**Homo sapiens Protein chibby homolog 1 (CBY1)**

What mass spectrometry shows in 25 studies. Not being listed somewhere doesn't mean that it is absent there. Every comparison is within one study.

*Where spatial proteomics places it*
* cytosol, including cytoskeleton | HCC827 cells, NCI-H322 cells
* actin cytoskeleton | HEK293 cells

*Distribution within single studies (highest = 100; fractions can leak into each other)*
* BT-549 cells 100, HCC2157 cells 81, HCC1599 cells 65, HCC1937 cells 63, down to MDA-MB-231 cells 41

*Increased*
* embryoid bodies differentiated from human HS980 embryonic stem cells vs human HS980 embryonic stem cells | embryoid body differentiation vs undifferentiated stem cells | 1.4× (n=3)
* human HEK293T cells | chronic heat stress 39 °C for 4 days vs 37 °C, Hsp90α knockout | 1.8× (n=3)
* human HEK293T cells | chronic heat stress 39 °C for 4 days vs 37 °C, Hsp90β knockout | 2.4× (n=3)
* human HEK293T cells | MG132 vs DMSO in complete medium | 2.1× (n=4)
* human HEK293T cells | MG132 vs DMSO in cysteine-free medium | 1.7× (n=4)
* human IMR90 lung fibroblasts | 8 uM Bortezomib (4 h) vs untreated, proliferative cells | 2.1× (n=4)
* human IMR90 lung fibroblasts | 8 uM Bortezomib (4 h) vs untreated, senescent cells | 1.7× (n=4)
* human Ff-I01 iPSCs differentiated into hepatocyte-like cells in 2D culture | day 7 of differentiation vs day 0 iPSCs | 2.3× (n=3)
* human Ff-I01 iPSCs differentiated into hepatocyte-like cells in 2D culture | day 9 of differentiation vs day 0 iPSCs | 1.9× (n=3)
* human Ff-I01 iPSCs differentiated into hepatocyte-like cells in 2D culture | day 11 of differentiation vs day 0 iPSCs | 1.8× (n=3)

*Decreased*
* adrenal gland tissue from children | adrenocortical tumour vs normal adrenal tissue | 1.6× (n=32)
* laser-microdissected epithelial cells from human fallopian tube lesions and high-grade serous carcinoma | STIL vs FOXJ1-negative epithelium | quantified only in FOXJ1 negative (n=8)
* laser-microdissected epithelial cells from human fallopian tube lesions and high-grade serous carcinoma | invasive carcinoma vs FOXJ1-negative epithelium | quantified only in FOXJ1 negative (n=6)
* human HCT-116 colon cancer cells | CB039 (24 h) vs DMSO | quantified only in DMSO (n=4)
* human HCT-116 colon cancer cells | CB093 (24 h) vs DMSO | quantified only in DMSO (n=4)
* human HCT116 cells with auxin-inducible degron-tagged UPF1 | auxin-induced UPF1 depletion (24 h) vs DMSO | 1.7× (n=4)
* H9 human embryonic stem cells differentiating into induced neurons by NGN2 induction | day 1 vs day 0 of neuronal differentiation | 1.4× (n=2)
* H9 human embryonic stem cells differentiating into induced neurons by NGN2 induction | day 2 vs day 0 of neuronal differentiation | 1.6× (n=2)
* H9 human embryonic stem cells differentiating into induced neurons by NGN2 induction | day 4 vs day 0 of neuronal differentiation | 1.9× (n=2)
* H9 human embryonic stem cells differentiating into induced neurons by NGN2 induction | day 6 vs day 0 of neuronal differentiation | 2.3× (n=2); this study has 3 more such comparisons
* human KOLF2.1J iPSCs differentiated into neurons in culture | day 3 of neuronal differentiation vs undifferentiated iPSCs | 1.7× (n=5)
* human Ff-I01 iPSCs differentiated into hepatocyte-like cells in 2D culture | day 21 of differentiation vs day 0 iPSCs | 2.5× (n=3)

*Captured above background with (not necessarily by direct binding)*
* streptavidin pull-downs from human Flp-In T-REx HEK293 cells expressing BirA* fusion proteins, treated with tetracycline and biotin | EPHB6-BirA*-FLAG pull-down vs YFP-BirA*-FLAG control | 13× (n=3)
* streptavidin pull-downs from human HEK293T cells | miniTurbo-CSNK1G3 (30 min biotin) vs miniTurbo-V5 alone (60 min biotin) | quantified only in CK1γ3 bait (n=3)
* streptavidin pull-downs from human HEK293 T-REx cells expressing BirA*-FLAG fusions, induced with tetracycline and treated with biotin | EPHA2-BirA*-FLAG BioID vs YFP-BirA*-FLAG control | 12× (n=3)

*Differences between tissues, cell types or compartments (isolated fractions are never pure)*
* laser-microdissected epithelial cells from human fallopian tube lesions and high-grade serous carcinoma | FOXJ1-positive vs FOXJ1-negative epithelium | 3× higher (n=25)

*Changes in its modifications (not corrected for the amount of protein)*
* S20 phosphorylation (Q9Y3M2): human 5637 bladder cancer cells | hypoxia and glucose deprivation vs normoxia and glucose-replete | 2.4× lower (n=3)
* S20 phosphorylation (Q9Y3M2): human A549-ACE2 cells | SARS-CoV-2 infection (24 h) vs mock | 2× lower (n=3)
* S20 phosphorylation (Q9Y3M2): human PANC-1 pancreatic carcinoma cells | vvDD-IL2 vaccinia virus infection vs mock | 1.3× lower (n=4)
* S20 phosphorylation (Q9Y3M2): human SW-480 colorectal adenocarcinoma cells | LB-100 (4 µM, 12 h) vs untreated | 1.9× lower (n=4)
* S9 phosphorylation (Q9Y3M2): human pancreatic ductal adenocarcinoma cells | copanlisib (24 h) vs vehicle control (24 h) | 2.2× lower (n=3)
* S9 phosphorylation (Q9Y3M2): human pancreatic ductal adenocarcinoma cells | copanlisib plus subasumstat (24 h) vs vehicle control (24 h) | 2.3× lower (n=3)
* S9 phosphorylation (Q9Y3M2): human RPE1 epithelial cells | DYRK1B-SFB overexpression (doxycycline, 36 h) vs DYRK1B control line | 1.8× lower (n=2)
* S9 phosphorylation (Q9Y3M2): human RPE-1 retinal pigment epithelial cells | DYRK1A(WT)-SFB overexpression vs parental | 2.6× lower (n=4)
* S9 phosphorylation (Q9Y3M2): human RPE-1 retinal pigment epithelial cells | kinase-dead DYRK1A(K188R)-SFB vs wild-type DYRK1A-SFB overexpression | 2.2× higher (n=4)
* S9 phosphorylation (Q9Y3M2): human pluripotent stem cells differentiating into cerebral organoids | 4 days vs 0 min of differentiation | 1.4× lower (n=4)
* S9 phosphorylation (Q9Y3M2): human pluripotent stem cells differentiating into cerebral organoids | 8 days vs 0 min of differentiation | 1.3× lower (n=4)